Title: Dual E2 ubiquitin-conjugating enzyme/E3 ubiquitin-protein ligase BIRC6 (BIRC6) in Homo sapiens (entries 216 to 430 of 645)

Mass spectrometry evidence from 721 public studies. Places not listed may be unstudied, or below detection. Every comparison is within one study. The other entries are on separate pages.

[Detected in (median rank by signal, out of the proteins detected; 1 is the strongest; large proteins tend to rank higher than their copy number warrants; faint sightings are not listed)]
* SD-1 cells — no. 2300 of 5700 (1 study)
* prostate tumor orthograft (Homo sapiens with Mus musculus) — no. 1700 of 3000 (1 study)
* iPSC-derived macrophages — no. 3000 of 9100 (1 study)
* umbilical vein endothelial cells — no. 2400 of 5900 (2 studies, 1700 to 3000)
* urothelial tumoroids — no. 1900 of 3800 (1 study)
* HEK293 cells — no. 2600 of 7000 (33 studies, middle half 1900 to 3300)
* A549-ACE2 cells (Homo sapiens with Severe acute respiratory syndrome coronavirus 2) — no. 2300 of 5700 (3 studies, 530 to 2400)
* 293T cells — no. 2700 of 7600 (1 study)
* T47D cells — no. 2400 of 5700 (4 studies, 470 to 2800)
* organotypic epidermis — no. 2600 of 6700 (1 study)
* intestinal organoid monolayers (Homo sapiens with microbial community) — no. 2500 of 6300 (1 study)
* UMRC-2 cells — no. 1500 of 2400 (1 study)
* iPSC-derived cardioids — no. 2100 of 4600 (1 study)
* MDA-MB-231 cells — no. 2500 of 6200 (17 studies, middle half 1600 to 2800)
* 293T cells (Homo sapiens with Severe acute respiratory syndrome coronavirus 2) — no. 2800 of 7600 (1 study)
* Flp-In 293 cells — no. 2800 of 7700 (1 study)
* A549-ACE2 cells — no. 2400 of 5700 (3 studies, 560 to 2500)
* HepAD38 cells — no. 2100 of 4400 (1 study)
* EBC-1 cells — no. 2700 of 7100 (1 study)
* macrophages — no. 2000 of 3900 (1 study)
* T-REx-293 cells — no. 2700 of 7100 (2 studies, 1400 to 4000)
* 22Rv1 cells — no. 2300 of 5200 (3 studies, 2300 to 3500)
* Hs 578T cells — no. 2400 of 5600 (2 studies, 1200 to 3600)
* iPSC-derived astrocytes (Homo sapiens with JC polyomavirus) — no. 2800 of 7600 (1 study)
* ME-1 cells — no. 2500 of 5800 (1 study)
* A549-ACE2 cells (Homo sapiens with Severe acute respiratory syndrome-related coronavirus) — no. 2400 of 5700 (1 study)
* pluripotent stem cells — no. 2400 of 5600 (1 study)
* Ewing sarcoma cells — no. 2800 of 7300 (1 study)
* A375 cells — no. 2500 of 6000 (12 studies, middle half 1900 to 3400)
* HCT116 cells — no. 2600 of 6100 (22 studies, middle half 1400 to 2800)
* trophectoderm-like cells — no. 3000 of 8600 (1 study)
* THP-1 cells — no. 2600 of 6100 (10 studies, middle half 2200 to 2700)
* HEK293T cells — no. 2600 of 6300 (32 studies, middle half 1700 to 3300)
* PANC-1 cells — no. 2800 of 7200 (4 studies, 1300 to 3900)
* THP-1 macrophages — no. 2400 of 5200 (6 studies, 350 to 2900)
* lymphoma cell lines — no. 3100 of 9100 (1 study)
* bronchial epithelial cells (Homo sapiens with Severe acute respiratory syndrome coronavirus 2) — no. 2400 of 5400 (1 study)
* NCH82 cells — no. 1700 of 2600 (1 study)
* dermal lymphatic endothelial cells — no. 2300 of 4600 (1 study)
* HMC3 cells — no. 3000 of 8200 (1 study)
* liver — no. 2400 of 5300 (3 studies, 1700 to 2500)
* enteroids — no. 2700 of 6300 (1 study)
* JeKo-1 cells — no. 2500 of 5500 (1 study)
* kidney — no. 2400 of 5200 (2 studies, 2300 to 2500)
* bronchial epithelial cells (Homo sapiens with Severe acute respiratory syndrome-related coronavirus) — no. 2500 of 5400 (1 study)
* UPMM3 cells — no. 1900 of 3200 (1 study)
* MV4-11 cells — no. 2900 of 7000 (4 studies, 2200 to 4700)
* lung — no. 3200 of 8800 (3 studies, 1600 to 4000)
* VCaP cells — no. 2700 of 6300 (2 studies, 1800 to 3600)
* NCI-H660 cells — no. 3300 of 9500 (1 study)
* LNCaP cells — no. 2700 of 6300 (5 studies, 550 to 4200)
* SW1463 cells — no. 3200 of 8600 (1 study)
* SW480 cells — no. 2900 of 6900 (7 studies, 1000 to 4500)
* PC-3 and PC-3M cells — no. 1800 of 2600 (1 study)
* MO3.13 cells — no. 1900 of 3200 (1 study)
* ovarian tumor — no. 3000 of 7300 (3 studies, 2100 to 4100)
* platelets — no. 2000 of 3500 (3 studies, 1800 to 2800)
* MEG-01 cells — no. 3000 of 7300 (2 studies, 2100 to 3800)
* KURAMOCHI cells — no. 2500 of 5100 (1 study)
* ChiPS4 cells — no. 2200 of 3900 (1 study)
* bone marrow stromal stem cells — no. 2100 of 3700 (1 study)
* LM3 cells — no. 2500 of 5300 (1 study)
* OVCAR-3 cells — no. 3300 of 8700 (2 studies, 2800 to 3700)
* HepG2 cells — no. 3000 of 7200 (15 studies, middle half 2400 to 3900)
* QBI-293 cells — no. 2900 of 7000 (1 study)
* NIH:OVCAR-3 cells — no. 2500 of 4900 (1 study)
* neural progenitor cells — no. 3000 of 7500 (2 studies, 1800 to 4300)
* skin fibroblasts — no. 2500 of 4900 (4 studies, 1500 to 5100)
* Huh7 cells (Homo sapiens with Severe acute respiratory syndrome coronavirus 2) — no. 3100 of 7600 (1 study)
* HT-29 cells — no. 3200 of 8300 (4 studies, 700 to 4600)
* Huh7 cells (Homo sapiens with MERS coronavirus) — no. 2900 of 6900 (1 study)
* Huh7 cells — no. 3100 of 7600 (7 studies, 2100 to 5400)
* trophectoderm stem cells — no. 2000 of 3000 (1 study)
* bronchial epithelial cells — no. 2400 of 4600 (2 studies, 2300 to 2600)
* HBEC3-KT cells — no. 2400 of 4600 (1 study)
* blood neutrophils — no. 2300 of 3900 (2 studies, 1800 to 2700)
* exocrine pancreas — no. 3000 of 6700 (1 study)
* monocyte-derived mature dendritic cells (Homo sapiens with Human alphaherpesvirus 2) — no. 2300 of 3900 (1 study)
* granulosa cells — no. 2600 of 5200 (2 studies, 2200 to 3100)
* skin-derived mast cells — no. 2300 of 4100 (1 study)
* 2-cell embryo — no. 2900 of 6100 (1 study)
* naive T cells — no. 2700 of 5400 (1 study)
* testis — no. 2800 of 5700 (1 study)
* MD55A3 cells — no. 3200 of 7700 (1 study)
* Flp-In T-REx 293 cells — no. 3400 of 8300 (1 study)
* iPSC-derived cardiomyocyte differentiation culture — no. 2400 of 4400 (1 study)
* monocyte-derived macrophages — no. 2800 of 5800 (2 studies, 2700 to 2900)
* pancreatic neuroendocrine neoplasm — no. 3100 of 7000 (1 study)
* pancreatic cancer cells — no. 2900 of 6300 (3 studies, 2200 to 3700)
* iPSC-derived retinal pigment epithelium — no. 3200 of 7600 (1 study)
* NCI-H1650 cells — no. 2200 of 3300 (1 study)
* kidney tubulointerstitium — no. 3100 of 6800 (1 study)
* pancreatic tumor — no. 3400 of 8200 (2 studies, 3200 to 3600)
* transplanted colon organoids — no. 2600 of 4700 (1 study)
* 92-1 cells — no. 2000 of 2900 (1 study)
* valve interstitial cells — no. 3200 of 7600 (1 study)
* bone marrow mesenchymal stromal cells — no. 2900 of 5800 (1 study)
* cardiac organoids — no. 3000 of 6600 (1 study)
* dermal fibroblasts — no. 3200 of 7500 (2 studies, 2800 to 3700)
* OCI-AML2 cells — no. 2700 of 5200 (2 studies, 2700 to 2800)
* iPSC-derived neurons — no. 3100 of 6900 (5 studies, 810 to 4400)
* germinal vesicle oocytes — no. 2900 of 6000 (1 study)
* KMS-34 cells — no. 2600 of 4700 (1 study)
* endothelial colony forming cells — no. 3500 of 8300 (1 study)
* C-28/I2 cells — no. 2400 of 3800 (1 study)
* synovial fibroblasts — no. 3000 of 6000 (1 study)
* SEM cells — no. 3500 of 8100 (1 study)
* colon mucosa — no. 2700 of 4900 (1 study)
* HCT-15 cells — no. 2800 of 5400 (1 study)
* mature monocyte-derived dendritic cells (Homo sapiens with human herpesvirus 2) — no. 2400 of 3800 (1 study)
* iPSC-derived cardiomyocytes — no. 3100 of 6400 (2 studies, 3100 to 3200)
* BeWo b30 cells — no. 2500 of 4000 (1 study)
* brain microvascular endothelial cells — no. 2700 of 4900 (5 studies, 1800 to 3300)
* hepatocyte-like cells — no. 2200 of 3300 (1 study)
* mature monocyte-derived dendritic cells — no. 2400 of 3800 (1 study)
* SK-MEL-147 cells — no. 3500 of 8000 (1 study)
* Merkel cell carcinoma xenograft tumor (Homo sapiens with Mus musculus) — no. 4100 of 11000 (1 study)
* ES-2 cells — no. 2700 of 4800 (1 study)
* OE33 cells — no. 2900 of 5500 (1 study)
* HEL cells — no. 2900 of 5500 (1 study)
* esophagus — no. 3100 of 5900 (2 studies, 2300 to 3800)
* H441 cells — no. 3500 of 7700 (2 studies, 3300 to 3700)
* Jurkat cells — no. 3400 of 7100 (10 studies, middle half 3000 to 4300)
* pericytes — no. 3200 of 6500 (1 study)
* RPMI-8226 cells — no. 3100 of 6200 (2 studies, 3000 to 3300)
* pancreatic stellate cells — no. 2600 of 4200 (1 study)
* iPSC-derived myoblasts — no. 3000 of 5700 (1 study)
* Huh1 cells — no. 3100 of 5900 (2 studies, 940 to 5200)
* endothelial cells — no. 2700 of 4300 (1 study)
* pancreatic islets — no. 3400 of 6900 (1 study)
* WaGa cells (Homo sapiens with Merkel cell polyomavirus) — no. 2600 of 4200 (1 study)
* IGROV1 cells — no. 2900 of 5200 (1 study)
* AC16 cells — no. 3300 of 6500 (2 studies, 3200 to 3400)
* U-87 MG cells — no. 3600 of 7900 (2 studies, 2900 to 4400)
* NCI-H292 cells — no. 3100 of 6000 (1 study)
* liver endothelial cells — no. 3700 of 8400 (1 study)
* pericytes (Homo sapiens with Human immunodeficiency virus 1 with Severe acute respiratory syndrome coronavirus 2) — no. 3300 of 6500 (1 study)
* brain endothelial cells — no. 3800 of 8500 (1 study)
* CD4+CCR6+ T cells — no. 2900 of 5000 (1 study)
* dental pulp stem cells — no. 2700 of 4400 (1 study)
* gastric cancer cell lines — no. 3600 of 7500 (1 study)
* SK-N-BE(2) cells — no. 3300 of 6600 (2 studies, 1900 to 4800)
* Huh7 cells (Homo sapiens with SARS coronavirus) — no. 3300 of 6500 (1 study)
* SiHa cells (Homo sapiens with Human papillomavirus type 16) — no. 2600 of 3900 (1 study)
* mammary epithelial and breast cancer cell lines — no. 2700 of 4300 (1 study)
* H4 cells — no. 3000 of 5100 (1 study)
* memory T cells — no. 3100 of 5500 (1 study)
* BE(2)-C cells — no. 3100 of 5400 (2 studies, 2100 to 4100)
* trophoblast stem cells — no. 3000 of 5200 (2 studies, 1800 to 4200)
* monocyte-derived mature dendritic cells (Homo sapiens with Human alphaherpesvirus 1) — no. 2600 of 3900 (1 study)
* DU145 cells — no. 3300 of 6200 (2 studies, 3100 to 3500)
* aortic endothelial cells — no. 3900 of 8600 (1 study)
* pericytes (Homo sapiens with Severe acute respiratory syndrome coronavirus 2) — no. 3400 of 6500 (1 study)
* NCI-H1975 cells — no. 3100 of 5500 (2 studies, 2100 to 4100)
* MKL-1 cells (Homo sapiens with Merkel cell polyomavirus) — no. 2600 of 3900 (1 study)
* cerebral organoids — no. 3500 of 6800 (5 studies, 1800 to 4500)
* BLM cells — no. 3700 of 7700 (1 study)
* pancreas — no. 3100 of 5400 (2 studies, 2600 to 3600)
* blood outgrowth endothelial cells — no. 3900 of 8300 (1 study)
* SK-OV-3 cells — no. 3000 of 4900 (2 studies, 2600 to 3400)
* RPTEC/TERT1 cells — no. 2700 of 4000 (1 study)
* T2 cells — no. 2900 of 4700 (1 study)
* HFF-1 cells — no. 3600 of 7200 (2 studies, 3200 to 4000)
* kidney cortex — no. 3400 of 6200 (1 study)
* HLE-B3 cells — no. 2900 of 4600 (1 study)
* prostate cancer cells — no. 4200 of 9600 (1 study)
* ERα-CALUX cells — no. 2900 of 4700 (1 study)
* HUVEC — no. 3500 of 6500 (5 studies, 2700 to 3900)
* lung endothelial cells — no. 4000 of 8500 (1 study)
* CaOV3 cells — no. 3100 of 5000 (1 study)
* peripheral blood AML blasts — no. 3200 of 5500 (1 study)
* SW620 cells — no. 3500 of 6800 (3 studies, 2000 to 3800)
* bronchoalveolar lavage fluid — no. 2900 of 4600 (1 study)
* monocyte-derived mature dendritic cells — no. 2700 of 3900 (1 study)
* AML cells — no. 3300 of 6000 (3 studies, 580 to 3800)
* iPSC-derived cardiac cells — no. 3600 of 6800 (1 study)
* cortical organoids — no. 3200 of 5400 (2 studies, 2400 to 4000)
* cardiac endothelial cells — no. 4000 of 8400 (1 study)
* H460 cells — no. 3500 of 6500 (1 study)
* Calu-3 cells — no. 3800 of 7400 (2 studies, 2900 to 4600)
* T cells — no. 3100 of 5100 (3 studies, 2400 to 3700)
* kidney endothelial cells — no. 4000 of 8500 (1 study)
* liver spheroids — no. 3400 of 5900 (1 study)
* CD8+ CAR-T cells — no. 3500 of 6400 (1 study)
* hESC-derived organoids — no. 3800 of 7200 (1 study)
* HMy2.C1R cells — no. 3900 of 7700 (1 study)
* white matter — no. 3700 of 6900 (1 study)
* HEK293A cells — no. 3000 of 4400 (1 study)
* peripheral blood leukemia cells — no. 3400 of 5600 (3 studies, 3200 to 3900)
* HEK293T cells (Homo sapiens with Severe acute respiratory syndrome coronavirus 2) — no. 3300 of 5200 (1 study)
* N/TERT keratinocytes — no. 3100 of 4700 (1 study)
* breast — no. 3500 of 5900 (1 study)
* KM12C cells — no. 3800 of 6800 (1 study)
* metastatic pancreatic ductal adenocarcinoma tumor — no. 3900 of 7000 (1 study)
* left ventricle — no. 3800 of 6700 (2 studies, 3500 to 4200)
* SK-MEL-2 cells — no. 3800 of 6600 (1 study)
* BT-474 cells — no. 3700 of 6100 (3 studies, 500 to 3900)
* BT40 cells — no. 3200 of 4600 (1 study)
* HFF-1 cells (Homo sapiens with Human betaherpesvirus 5) — no. 3400 of 5100 (1 study)
* A431 cells — no. 4300 of 8000 (2 studies, 4000 to 4500)
* SNU-387 cells — no. 3800 of 6300 (2 studies, 2500 to 5200)
* medulloblastoma — no. 4200 of 7700 (2 studies, 3900 to 4500)
* low-grade serous ovarian carcinoma cell lines — no. 3500 of 5500 (1 study)
* A375R cells — no. 3600 of 5600 (1 study)
* patient-derived tumoroids — no. 3900 of 6600 (1 study)
* colon — no. 3300 of 4800 (3 studies, 2600 to 4400)
* cultured adipocytes — no. 3700 of 6000 (1 study)
* LPS141 cells — no. 3900 of 6600 (1 study)
* EGI-1 cells — no. 3700 of 5800 (1 study)
* AMO-1 cells — no. 3500 of 5300 (1 study)
* RCC4 cells — no. 3900 of 6300 (1 study)
* LS174T cells — no. 3800 of 6000 (1 study)
* KM12SM cells — no. 4000 of 6700 (1 study)
* adrenal gland — no. 4100 of 6900 (2 studies, 3800 to 4400)
* LX-2 cells — no. 4300 of 7300 (2 studies, 4100 to 4400)